## PF3D7_0520600 (Bis(5'-nucleosyl)-tetraphosphatase [asymmetrical]), Plasmodium falciparum

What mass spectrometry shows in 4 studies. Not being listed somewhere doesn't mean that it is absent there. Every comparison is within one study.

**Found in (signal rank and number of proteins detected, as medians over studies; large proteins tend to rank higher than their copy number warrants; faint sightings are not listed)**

cultured cells | no. 770 of 3800 (2 studies, 760 to 780)
asexual blood stage (Plasmodium falciparum with Homo sapiens) | no. 970 of 5900 (1 study)
stage V gametocytes | no. 750 of 2300 (1 study)